## Protein differences between green juice and unpressed shoot biomass of perennial ryegrass (Lolium perenne)

Screw pressing of fresh perennial ryegrass shoots releases a green juice, from which leaf protein can be recovered in green biorefining. Comparing the juice with the unpressed biomass shows which proteins are carried into the juice and which stay behind. Most proteins were identified using sequences of the related model grass Brachypodium distachyon.

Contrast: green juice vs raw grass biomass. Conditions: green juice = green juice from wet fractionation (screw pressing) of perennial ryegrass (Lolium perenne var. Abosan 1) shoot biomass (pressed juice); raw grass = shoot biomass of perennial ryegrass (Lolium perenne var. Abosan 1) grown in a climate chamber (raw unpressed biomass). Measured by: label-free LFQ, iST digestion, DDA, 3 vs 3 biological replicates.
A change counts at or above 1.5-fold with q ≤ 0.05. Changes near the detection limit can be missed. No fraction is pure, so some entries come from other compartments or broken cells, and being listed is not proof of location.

Of 371 proteins compared, 8 were higher and 18 lower in “green juice” than in “raw grass”.

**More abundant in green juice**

| gene or accession | name | matched species | factor | same direction in | q |
| --- | --- | --- | --- | --- | --- |
| LOC100831056 | Superoxide dismutase | Brachypodium distachyon | 2.2x | 3/3 | 0.004 |
| A0A0Q3IB24 | Phosphoglycolate phosphatase | Brachypodium distachyon | 2x | 3/3 | 0.007 |
| LOC100838274 | EF-hand domain-containing protein | Brachypodium distachyon | 1.7x | 3/3 | 0.04 |
| LOC100823320 | RRM domain-containing protein | Brachypodium distachyon | 1.7x | 3/3 | 0.02 |
| LOC100836872 | Peptidase M16C associated domain-containing protein | Brachypodium distachyon | 1.6x | 3/3 | 0.04 |
| LOC100837200 | transketolase | Brachypodium distachyon | 1.6x | 3/3 | 0.008 |
| H6BDM4 | glycine hydroxymethyltransferase | Lolium perenne | 1.5x | 3/3 | 0.04 |
| LOC100845273 | PsbP C-terminal domain-containing protein | Brachypodium distachyon | 1.5x | 3/3 | 0.05 |

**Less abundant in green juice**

| gene or accession | protein | matched species | factor | same direction in | q |
| --- | --- | --- | --- | --- | --- |
| LOC104583534 | 60S acidic ribosomal protein P0 | Brachypodium distachyon | 2.3x | 2/2 | 0.02 |
| LOC100834028 | ATP synthase subunit gamma, mitochondrial | Brachypodium distachyon | 2x | 3/3 | 0.04 |
| LOC100821047 | glutathione transferase | Brachypodium distachyon | 1.9x | 3/3 | 0.005 |
| LOC100822901 | beta-glucosidase | Brachypodium distachyon | 1.9x | 3/3 | 0.004 |
| LOC100846146 | GF14f protein | Brachypodium distachyon | 1.8x | 3/3 | 0.008 |
| LOC100822991 | RuBisCO large subunit-binding protein subunit alpha, chloroplastic | Brachypodium distachyon | 1.8x | 3/3 | 0.01 |
| I1GMD6 | Histone H4 | Brachypodium distachyon | 1.8x | 3/3 | 0.004 |
| LOC100837457 | Iron-binding zinc finger CDGSH type domain-containing protein | Brachypodium distachyon | 1.6x | 3/3 | 0.007 |
| I1I0K6 | Succinate dehydrogenase [ubiquinone] iron-sulfur subunit, mitochondrial | Brachypodium distachyon | 1.6x | 3/3 | 0.007 |
| LOC100835132 | Cytochrome b-c1 complex subunit Rieske, mitochondrial | Brachypodium distachyon | 1.6x | 3/3 | 0.04 |
| I1IPJ1 | Histone H2A | Brachypodium distachyon | 1.6x | 2/2 | 0.04 |
| LOC100823611 | S1 motif domain-containing protein | Brachypodium distachyon | 1.6x | 3/3 | 0.04 |
| petA | Cytochrome f | Lolium perenne | 1.5x | 3/3 | 0.006 |
| LOC100835762 | PH domain-containing protein | Brachypodium distachyon | 1.5x | 3/3 | 0.01 |
| LOC100825736 | Uncharacterized protein | Brachypodium distachyon | 1.5x | 3/3 | 0.04 |

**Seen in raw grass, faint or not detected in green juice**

| symbol | name | replicates detected |
| --- | --- | --- |
| LOC100834005 | Uncharacterized protein | 3/3 |
| LOC100846344 | Plastid lipid-associated protein/fibrillin conserved domain-containing protein | 3/3 |
| BRADI_2g57590v3 | Rhodanese domain-containing protein | 3/3 |

Superoxide dismutase is among the proteins higher in the juice, while histones H4 and H2A and several mitochondrial proteins (succinate dehydrogenase iron-sulfur subunit, cytochrome b-c1 Rieske subunit, mitochondrial ATP synthase gamma) are lower, consistent with nuclei and mitochondria partly staying in the solid residue. Most changes are modest, and the replicates are parallel preparations from one harvest, so they capture processing rather than plant-to-plant variation.